Arhgap11a – Rho GTPase-activating protein 11A, Rattus norvegicus

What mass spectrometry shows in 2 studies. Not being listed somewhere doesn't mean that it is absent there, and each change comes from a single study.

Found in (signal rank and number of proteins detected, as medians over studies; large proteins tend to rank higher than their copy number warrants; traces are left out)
• INS-1E cells [no. 6300 of 10000 (1 study)]

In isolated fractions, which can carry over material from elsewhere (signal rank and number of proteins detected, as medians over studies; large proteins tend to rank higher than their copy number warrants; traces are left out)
• INS-1E cells, nucleus [no. 1500 of 9300 (1 study)]

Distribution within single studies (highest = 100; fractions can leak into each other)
• fractions of INS-1E cells: nucleus 100, whole 5, membranes 3

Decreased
• palmitate 0.4 mM (24 h) vs untreated — rat INS-1E insulinoma cells — 1.7× (n=2)

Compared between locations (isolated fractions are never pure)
• nucleus vs total lysate — Rattus norvegicus INS-1E cells — 17× higher (n=3)